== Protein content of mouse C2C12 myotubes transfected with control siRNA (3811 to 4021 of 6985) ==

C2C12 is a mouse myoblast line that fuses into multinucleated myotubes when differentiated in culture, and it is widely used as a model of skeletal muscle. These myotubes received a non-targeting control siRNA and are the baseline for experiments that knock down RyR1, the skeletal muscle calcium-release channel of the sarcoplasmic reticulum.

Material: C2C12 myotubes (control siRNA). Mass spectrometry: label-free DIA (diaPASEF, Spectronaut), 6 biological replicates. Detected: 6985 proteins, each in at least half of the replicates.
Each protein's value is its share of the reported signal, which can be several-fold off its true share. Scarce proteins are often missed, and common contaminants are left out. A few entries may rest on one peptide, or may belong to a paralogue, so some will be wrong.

symbol,abundance (ppm),found in
Mrpl3,27,6/6
Nbr1,27,6/6
Rpf2,27,6/6
Oxr1,27,6/6
Epb41l1,27,6/6
Cog1,27,6/6
Mpdu1,27,6/6
Pelo,27,6/6
Ndc1,27,6/6
Sirt4,27,6/6
Pitpna,27,6/6
Tax1bp3,27,6/6
Ppp4r3b,27,6/6
Aldh3a1,27,6/6
Chmp3,27,6/6
Tgfbr2,27,6/6
Txnl4a,27,6/6
Gpat4,27,6/6
Gtf2f2,27,6/6
Tmem222,27,6/6
Dgat1,27,6/6
Adcy7,27,6/6
Tbc1d9b,27,6/6
Nob1,27,6/6
Rrp15,26,6/6
Dhx40,26,6/6
Tst,26,6/6
Gnl3,26,6/6
Cul4b,26,6/6
Trim33,26,6/6
Ipo8,26,6/6
Acyp1,26,6/6
Zfp871,26,6/6
Stx17,26,6/6
Pdcd4,26,6/6
Eri3,26,6/6
Rb1,26,6/6
Trim35,26,6/6
Q8C3W1,26,6/6
Guk1,26,6/6
Mrpl20,26,6/6
Tlr5,26,6/6
Stxbp1,26,6/6
Rcor1,26,6/6
Nagpa,26,6/6
B4galt1,26,6/6
Ints14,26,6/6
Tmcc1,26,6/6
Hif1an,26,6/6
Rpp38,26,6/6
Gnai3,26,6/6
Chid1,26,6/6
Scamp2,26,6/6
Exosc7,26,6/6
Cebpz,26,6/6
Csnk1d,26,6/6
Cdc42ep3,26,6/6
Rfc2,26,6/6
Enpp5,26,6/6
Dnajc1,26,6/6
Bola2,26,6/6
Wdr45b,26,6/6
Gale,26,6/6
Gtpbp6,26,6/6
Rictor,26,6/6
Phkb,26,6/6
Arhgef7,26,6/6
Mfsd10,26,6/6
Yif1a,26,6/6
Iba57,26,6/6
Nup210,26,6/6
Daxx,26,6/6
Vps51,26,6/6
Gga1,26,6/6
Galnt6,26,6/6
Rbm17,26,6/6
Fam3a,26,6/6
Ddx49,26,6/6
Commd1,26,6/6
Polr1c,26,6/6
Fut8,26,6/6
Papss1,26,6/6
Hyal2,26,6/6
Gpr108,26,6/6
Ptma,26,6/6
Ppme1,26,6/6
Grk2,26,6/6
Prpf38a,26,6/6
Aebp1,26,6/6
Rdh10,26,6/6
Sumf1,26,6/6
Gstm5,26,6/6
Zcchc8,26,6/6
Zdhhc20,26,6/6
Lrrc41,26,6/6
Krr1,26,6/6
Arf2,26,6/6
Hacd3,26,6/6
Sh2b1,26,6/6
Psen2,26,6/6
Manba,26,6/6
Tbx15,26,6/6
Pycr3,26,6/6
Snx7,26,6/6
Dock6,26,6/6
H3c2,26,6/6
Pdpk1,25,6/6
Stmn2,25,6/6
Ext2,25,6/6
Mkln1,25,6/6
Sdr39u1,25,6/6
Ano8,25,6/6
Arb2a,25,6/6
Selenoi,25,6/6
Ranbp9,25,6/6
Rexo4,25,6/6
Bmp2k,25,6/6
Get1,25,6/6
Scamp1,25,6/6
Daam1,25,6/6
Pacc1,25,6/6
Myog,25,6/6
Znf593,25,6/6
Stk16,25,6/6
Itsn2,25,6/6
Poglut3,25,6/6
Scd2,25,6/6
Rrm1,25,6/6
Utp4,25,6/6
Mrfap1,25,6/6
Hbs1l,25,6/6
Arhgap10,25,6/6
Ttc8,25,6/6
Zhx3,25,6/6
Tsc22d2,25,6/6
Scly,25,6/6
Pole3,25,5/6
Tmem165,25,6/6
Magt1,25,6/6
Ccdc43,25,6/6
Tmem259,25,6/6
Parn,25,6/6
Thyn1,25,6/6
Uckl1,25,6/6
Akap13,25,6/6
Popdc3,25,6/6
Gramd4,25,6/6
Lxn,25,6/6
Mrps18a,25,6/6
Baiap2,25,6/6
Ccn1,25,6/6
Vps28,25,6/6
Wdtc1,25,6/6
Tceal7,25,6/6
IntS13,25,6/6
Commd6,25,6/6
Aamp,25,6/6
Ndrg2,25,6/6
Rcor3,25,6/6
Dnajc16,25,6/6
Tbc1d15,25,6/6
Coro2b,25,6/6
Ttc39b,25,6/6
Tut7,25,6/6
Rfc5,25,6/6
Zc3h14,25,6/6
Arfgef2,25,6/6
Dok1,25,6/6
Cog3,25,6/6
Bad,25,6/6
Cdkn2c,25,6/6
Cdc23,25,6/6
Ptpra,24,6/6
Rin3,24,6/6
Ate1,24,6/6
Tm2d2,24,6/6
Polr2g,24,6/6
Pacs2,24,6/6
Ppfia1,24,6/6
Phldb1,24,6/6
Htt,24,6/6
Hmgn5,24,6/6
Prnp,24,6/6
Golm2,24,6/6
Cavin3,24,6/6
Shisa4,24,6/6
Hddc2,24,6/6
Uqcc4,24,6/6
Kctd7,24,6/6
Slx9,24,6/6
Ppp1r3f,24,6/6
Lrrc2,24,6/6
Rbm7,24,6/6
Ykt6,24,6/6
Kdelr1,24,6/6
Emg1,24,6/6
Mtrfr,24,6/6
Map7d3,24,6/6
Rps6ka3,24,6/6
Smim12,24,6/6
Agfg2,24,6/6
Ccdc6,24,6/6
Ramac,24,6/6
Anapc7,24,6/6
Vps72,24,6/6
Ifi202,24,6/6
Mib1,24,6/6
Cpped1,24,6/6
Adcy6,24,6/6
Il6st,24,6/6
Twf2,24,6/6